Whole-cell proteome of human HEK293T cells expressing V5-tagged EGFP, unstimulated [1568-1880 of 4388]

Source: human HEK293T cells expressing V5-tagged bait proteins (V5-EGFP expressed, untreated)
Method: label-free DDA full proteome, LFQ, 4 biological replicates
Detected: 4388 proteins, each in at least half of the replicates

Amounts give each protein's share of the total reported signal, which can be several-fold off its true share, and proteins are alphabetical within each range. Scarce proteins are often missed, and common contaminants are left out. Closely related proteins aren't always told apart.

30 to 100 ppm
gene name	protein
ABRACL	Costars family protein ABRACL
ACADSB	Short/branched chain specific acyl-CoA dehydrogenase, mitochondrial
ACBD3	Golgi resident protein GCP60
ACOT1	Acyl-coenzyme A thioesterase 1
ADD1	Alpha-adducin
ADK	Adenosine kinase
ADPGK	ADP-dependent glucokinase
AHCYL1	S-adenosylhomocysteine hydrolase-like protein 1
AK1	Adenylate kinase isoenzyme 1
AKAP1	A-kinase anchor protein 1, mitochondrial
AKR7A2	Aflatoxin B1 aldehyde reductase member 2
ALDH1L2	Mitochondrial 10-formyltetrahydrofolate dehydrogenase
ALDH6A1	Methylmalonate-semialdehyde/malonate-semialdehyde dehydrogenase [acylating], mitochondrial
ANKFY1	Rabankyrin-5
ANKRD17	Ankyrin repeat domain-containing protein 17
ANP32E	Acidic leucine-rich nuclear phosphoprotein 32 family member E
ANXA7	Annexin A7
AP2S1	AP-2 complex subunit sigma
APEH	Acylamino-acid-releasing enzyme
ARFIP2	Arfaptin-2
ARID2	AT-rich interactive domain-containing protein 2
ARPC1A	Actin-related protein 2/3 complex subunit 1A
ARPC5	Actin-related protein 2/3 complex subunit 5
ASCC3	Activating signal cointegrator 1 complex subunit 3
ATL3	Atlastin-3
ATP5MF	ATP synthase F(0) complex subunit f, mitochondrial
ATP6V0A1	V-type proton ATPase 116 kDa subunit a 1
BAX	Apoptosis regulator BAX
BLVRB	Flavin reductase (NADPH)
BOLA2	BolA-like protein 2
CALD1	Caldesmon
CARM1	Histone-arginine methyltransferase CARM1
CARS2	Probable cysteine--tRNA ligase, mitochondrial
CBX1	Chromobox protein homolog 1
CCDC51	Mitochondrial potassium channel
CD99	CD99 antigen
CDC27	Cell division cycle protein 27 homolog
CDH2	Cadherin-2
CDK11B	Cyclin-dependent kinase 11B
CDK5	Cyclin-dependent kinase 5
CDK5RAP3	CDK5 regulatory subunit-associated protein 3
CFL2	Cofilin-2
CHAMP1	Chromosome alignment-maintaining phosphoprotein 1
CHCHD2/CHCHD2P9	Coiled-coil-helix-coiled-coil-helix domain-containing protein 2
CHCHD3	MICOS complex subunit MIC19
CIAPIN1	Anamorsin
CIP2A	Protein CIP2A
CLCC1	Chloride channel CLIC-like protein 1
CLNS1A	Methylosome subunit pICln
CLPTM1	Putative lipid scramblase CLPTM1
CMSS1	Protein CMSS1
CMTR1	Cap-specific mRNA (nucleoside-2'-O-)-methyltransferase 1
COA3	Cytochrome c oxidase assembly factor 3 homolog, mitochondrial
COIL	Coilin
COPS5	COP9 signalosome complex subunit 5
COPS7B	COP9 signalosome complex subunit 7b
COPZ1	Coatomer subunit zeta-1
CPNE1	Copine-1
CSNK1A1	Casein kinase I isoform alpha
CTBP2	C-terminal-binding protein 2
CTH	Cystathionine gamma-lyase
CTR9	RNA polymerase-associated protein CTR9 homolog
CWC22	Pre-mRNA-splicing factor CWC22 homolog
CYRIB	CYFIP-related Rac1 interactor B
DDRGK1	DDRGK domain-containing protein 1
DDX39A	ATP-dependent RNA helicase DDX39A
DENR	Density-regulated protein
DHFR	Dihydrofolate reductase
DHX16	Pre-mRNA-splicing factor ATP-dependent RNA helicase DHX16
DHX29	ATP-dependent RNA helicase DHX29
DHX38	Pre-mRNA-splicing factor ATP-dependent RNA helicase PRP16
DHX8	ATP-dependent RNA helicase DHX8
DNAJA3	DnaJ homolog subfamily A member 3, mitochondrial
DNAJB11	DnaJ homolog subfamily B member 11
DNAJC9	DnaJ homolog subfamily C member 9
DPP3	Dipeptidyl peptidase 3
DRG2	Developmentally-regulated GTP-binding protein 2
DSTN	Destrin
DYNLRB1	Dynein light chain roadblock-type 1
EARS2	Nondiscriminating glutamyl-tRNA synthetase EARS2, mitochondrial
ECI2	Enoyl-CoA delta isomerase 2
EEA1	Early endosome antigen 1
EED	Polycomb protein EED
EIF2B1	Translation initiation factor eIF2B subunit alpha
EMC2	ER membrane protein complex subunit 2
ESF1	ESF1 homolog
EXOSC3	Exosome complex component RRP40
EXOSC8	Exosome complex component RRP43
EXOSC9	Exosome complex component RRP45
FABP5	Fatty acid-binding protein 5
FAF1	FAS-associated factor 1
FAM120A	Constitutive coactivator of PPAR-gamma-like protein 1
FAM162A	Protein FAM162A
FHL1	Four and a half LIM domains protein 1
FIP1L1	Pre-mRNA 3'-end-processing factor FIP1
FKBP8	Peptidyl-prolyl cis-trans isomerase FKBP8
FLII	Protein flightless-1 homolog
FLOT1	Flotillin-1
FLOT2	Flotillin-2
FMR1	Fragile X messenger ribonucleoprotein 1
GAA	Lysosomal alpha-glucosidase
GALNT2	Polypeptide N-acetylgalactosaminyltransferase 2
GATAD2B	Transcriptional repressor p66-beta
GBF1	Golgi-specific brefeldin A-resistance guanine nucleotide exchange factor 1
GET3	ATPase GET3
GGCT	Gamma-glutamylcyclotransferase
GGH	Gamma-glutamyl hydrolase
GIGYF2	GRB10-interacting GYF protein 2
GLA	Alpha-galactosidase A
GLB1	Beta-galactosidase
GORASP2	Golgi reassembly-stacking protein 2
GPD2	Glycerol-3-phosphate dehydrogenase, mitochondrial
GSTM2	Glutathione S-transferase Mu 2
GSTM3	Glutathione S-transferase Mu 3
GTF3C2	General transcription factor 3C polypeptide 2
GTF3C5	General transcription factor 3C polypeptide 5
H2AC14/H2AC12/H2AC11/…	Histone H2A type 1-J
HDDC2	5'-deoxynucleotidase HDDC2
HEATR3	HEAT repeat-containing protein 3
HECTD1	E3 ubiquitin-protein ligase HECTD1
HIBADH	3-hydroxyisobutyrate dehydrogenase, mitochondrial
HLA-C	HLA class I histocompatibility antigen, C alpha chain
HMOX1	Heme oxygenase 1
HSPA14	Heat shock 70 kDa protein 14
HSPBP1	Hsp70-binding protein 1
IDI1	Isopentenyl-diphosphate Delta-isomerase 1
IGF2R	Cation-independent mannose-6-phosphate receptor
IMPDH1	Inosine-5'-monophosphate dehydrogenase 1
INTS3	Integrator complex subunit 3
ISOC1	Isochorismatase domain-containing protein 1
ITPA	Inosine triphosphate pyrophosphatase
IVD	Isovaleryl-CoA dehydrogenase, mitochondrial
KDM1A	Lysine-specific histone demethylase 1A
KIF22	Kinesin-like protein KIF22
KIF4A	Chromosome-associated kinesin KIF4A
KPNA4	Importin subunit alpha-3
KRI1	Protein KRI1 homolog
LAMTOR1	Ragulator complex protein LAMTOR1
LAMTOR5	Ragulator complex protein LAMTOR5
LRBA	Lipopolysaccharide-responsive and beige-like anchor protein
LSM4	U6 snRNA-associated Sm-like protein LSm4
LSM5	U6 snRNA-associated Sm-like protein LSm5
LUC7L2	Putative RNA-binding protein Luc7-like 2
LYPLA1	Acyl-protein thioesterase 1
MAGT1	Dolichyl-diphosphooligosaccharide--protein glycosyltransferase subunit MAGT1
MBD3	Methyl-CpG-binding domain protein 3
METAP2	Methionine aminopeptidase 2
MMAB	Corrinoid adenosyltransferase MMAB
MMS19	MMS19 nucleotide excision repair protein homolog
MMUT	Methylmalonyl-CoA mutase, mitochondrial
MORF4L2	Mortality factor 4-like protein 2
MPI	Mannose-6-phosphate isomerase
MPST	3-mercaptopyruvate sulfurtransferase
MRPL13	Large ribosomal subunit protein uL13m
MRPL15	Large ribosomal subunit protein uL15m
MRPL19	Large ribosomal subunit protein bL19m
MRPL24	Large ribosomal subunit protein uL24m
MRPL38	Large ribosomal subunit protein mL38
MRPL39	Large ribosomal subunit protein mL39
MRPL4	Large ribosomal subunit protein uL4m
MRPL43	Large ribosomal subunit protein mL43
MRPS35	Small ribosomal subunit protein mS35
MRPS5	Small ribosomal subunit protein uS5m
MRPS9	Small ribosomal subunit protein uS9m
MSI2	RNA-binding protein Musashi homolog 2
MTX1	Metaxin-1
MYCBP	c-Myc-binding protein
MYDGF	Myeloid-derived growth factor
MYG1	MYG1 exonuclease
MYO1D	Unconventional myosin-Id
NAA25	N-alpha-acetyltransferase 25, NatB auxiliary subunit
NAE1	NEDD8-activating enzyme E1 regulatory subunit
NARS2	Asparaginyl-tRNA synthetase
NCSTN	Nicastrin
NDUFA10	NADH dehydrogenase [ubiquinone] 1 alpha subcomplex subunit 10, mitochondrial
NDUFA5	NADH dehydrogenase [ubiquinone] 1 alpha subcomplex subunit 5
NDUFAF2	NADH dehydrogenase [ubiquinone] 1 alpha subcomplex assembly factor 2
NDUFAF4	NADH dehydrogenase [ubiquinone] 1 alpha subcomplex assembly factor 4
NDUFV1	NADH dehydrogenase [ubiquinone] flavoprotein 1, mitochondrial
NENF	Neudesin
NFS1	Cysteine desulfurase
NHP2	H/ACA ribonucleoprotein complex subunit 2
NIPSNAP1	Protein NipSnap homolog 1
NOM1	Nucleolar MIF4G domain-containing protein 1
NPLOC4	Nuclear protein localization protein 4 homolog
NT5DC1	5'-nucleotidase domain-containing protein 1
NUCB1	Nucleobindin-1
NUP43	Nucleoporin Nup43
OCIAD1	OCIA domain-containing protein 1
OGA	Protein O-GlcNAcase
OPA1	Dynamin-like GTPase OPA1, mitochondrial
OXCT1	Succinyl-CoA:3-ketoacid coenzyme A transferase 1, mitochondrial
OXSR1	Serine/threonine-protein kinase OSR1
P3H1	Prolyl 3-hydroxylase 1
PALS2	Protein PALS2
PAPOLA	Poly(A) polymerase alpha
PARN	Poly(A)-specific ribonuclease PARN
PC	Pyruvate carboxylase, mitochondrial
PCK2	Phosphoenolpyruvate carboxykinase [GTP], mitochondrial
PDAP1	28 kDa heat- and acid-stable phosphoprotein
PDCD10	Programmed cell death protein 10
PDCL3	Phosducin-like protein 3
PDE12	2',5'-phosphodiesterase 12
PDXK	Pyridoxal kinase
PFKP	ATP-dependent 6-phosphofructokinase, platelet type
PFN2	Profilin-2
PGM2	Phosphopentomutase
PGM3	Phosphoacetylglucosamine mutase
PHF3	PHD finger protein 3
PIGS	GPI-anchor transamidase component PIGS
PLAA	Phospholipase A-2-activating protein
POLA1	DNA polymerase alpha catalytic subunit
POLD1	DNA polymerase delta catalytic subunit
POLR2C	DNA-directed RNA polymerase II subunit RPB3
POLR2L	DNA-directed RNA polymerases I, II, and III subunit RPABC5
PPIF	Peptidyl-prolyl cis-trans isomerase F, mitochondrial
PPIL4	Peptidyl-prolyl cis-trans isomerase-like 4
PPP6R3	Serine/threonine-protein phosphatase 6 regulatory subunit 3
PQBP1	Polyglutamine-binding protein 1
PRKACB	cAMP-dependent protein kinase catalytic subunit beta
PRKAG1	5'-AMP-activated protein kinase subunit gamma-1
PRKAR1A	cAMP-dependent protein kinase type I-alpha regulatory subunit
PRPF38A	Pre-mRNA-splicing factor 38A
PSME2	Proteasome activator complex subunit 2
PTPA	Serine/threonine-protein phosphatase 2A activator
PTRH2	Peptidyl-tRNA hydrolase 2, mitochondrial
RALA	Ras-related protein Ral-A
RBM27	RNA-binding protein 27
REXO4	RNA exonuclease 4
RHEB	GTP-binding protein Rheb
RIOX2	Ribosomal oxygenase 2
RNF20	E3 ubiquitin-protein ligase BRE1A
RNH1	Ribonuclease inhibitor
RPF1	Ribosome production factor 1
RPRD2	Regulation of nuclear pre-mRNA domain-containing protein 2
RPS6KA3	Ribosomal protein S6 kinase alpha-3
RRP8	Ribosomal RNA-processing protein 8
RSF1	Remodeling and spacing factor 1
SCAF8	SR-related and CTD-associated factor 8
SEC13	Protein SEC13 homolog
SEC23A	Protein transport protein Sec23A
SEC23IP	SEC23-interacting protein
SEC24C	Protein transport protein Sec24C
SENP3	Sentrin-specific protease 3
SERPINB6	Serpin B6
SF3B4	Splicing factor 3B subunit 4
SF3B6	Splicing factor 3B subunit 6
SH3GL1	Endophilin-A2
SLC12A2	Solute carrier family 12 member 2
SLC25A4	ADP/ATP translocase 1
SMARCD1	SWI/SNF-related matrix-associated actin-dependent regulator of chromatin subfamily D member 1
SNAP29	Synaptosomal-associated protein 29
SNX5	Sorting nexin-5
SOAT1	Sterol O-acyltransferase 1
SORD	Sorbitol dehydrogenase
SPCS3	Signal peptidase complex subunit 3
SPTLC1	Serine palmitoyltransferase 1
SRBD1	S1 RNA-binding domain-containing protein 1
SRCAP	Helicase SRCAP
STK26	Serine/threonine-protein kinase 26
STUB1	E3 ubiquitin-protein ligase CHIP
STX12	Syntaxin-12
STXBP3	Syntaxin-binding protein 3
SUPV3L1	ATP-dependent RNA helicase SUPV3L1, mitochondrial
SUZ12	Polycomb protein SUZ12
SYAP1	Synapse-associated protein 1
TBC1D4	TBC1 domain family member 4
TBCD	Tubulin-specific chaperone D
TBL2	Transducin beta-like protein 2
THOC6	THO complex subunit 6
THOP1	Thimet oligopeptidase
TIPRL	TIP41-like protein
TJP2	Tight junction protein 2
TM9SF2	Transmembrane 9 superfamily member 2
TM9SF3	Transmembrane 9 superfamily member 3
TMEM109	Voltage-gated monoatomic cation channel TMEM109
TMSB10	Thymosin beta-10
TNPO3	Transportin-3
TOMM5	Mitochondrial import receptor subunit TOM5 homolog
TOR1AIP2	Torsin-1A-interacting protein 2
TP53BP1	TP53-binding protein 1
TPP1	Tripeptidyl-peptidase 1
TPP2	Tripeptidyl-peptidase 2
TRMT1L	tRNA (guanine(27)-N(2))-dimethyltransferase
TRMT6	tRNA (adenine(58)-N(1))-methyltransferase non-catalytic subunit TRM6
TTC27	Tetratricopeptide repeat protein 27
TUBB6	Tubulin beta-6 chain
TWF1	Twinfilin-1
TXLNG	Gamma-taxilin
TXNRD1	Thioredoxin reductase 1, cytoplasmic
TYMS	Thymidylate synthase
UAP1	UDP-N-acetylhexosamine pyrophosphorylase
UBE2D3/UBE2D2	Ubiquitin-conjugating enzyme E2 D3
UBE2K	Ubiquitin-conjugating enzyme E2 K
UBLCP1	Ubiquitin-like domain-containing CTD phosphatase 1
UBQLN2	Ubiquilin-2
UCK2	Uridine-cytidine kinase 2
UFM1	Ubiquitin-fold modifier 1
UQCR10	Cytochrome b-c1 complex subunit 9
URB2	Unhealthy ribosome biogenesis protein 2 homolog
UROD	Uroporphyrinogen decarboxylase
UTP25	U3 small nucleolar RNA-associated protein 25 homolog
VAMP7	Vesicle-associated membrane protein 7
VBP1	Prefoldin subunit 3
VIRMA	Protein virilizer homolog
VPS4A	Vacuolar protein sorting-associated protein 4A
WDR77	Methylosome protein WDR77
XPNPEP1	Xaa-Pro aminopeptidase 1
XPO7	Exportin-7
YKT6	Synaptobrevin homolog YKT6
YME1L1	ATP-dependent zinc metalloprotease YME1L1
ZC3H18	Zinc finger CCCH domain-containing protein 18
ZMYM4	Zinc finger MYM-type protein 4